== Cisd3 (CDGSH iron sulfur domain 3) in Cricetulus griseus ==

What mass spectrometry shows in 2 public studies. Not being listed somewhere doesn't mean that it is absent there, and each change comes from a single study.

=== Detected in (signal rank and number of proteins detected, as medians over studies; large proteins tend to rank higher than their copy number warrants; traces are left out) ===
- CHO-K1 cells | no. 1800 of 4400 (1 study)
- CHO-K1GS cells | no. 2200 of 4700 (1 study)

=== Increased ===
- ArtB subunit (7.25 µg/ml, 4 h) vs buffer [Chinese hamster ovary CHO-K1 cells]: 1.6-fold (n=4)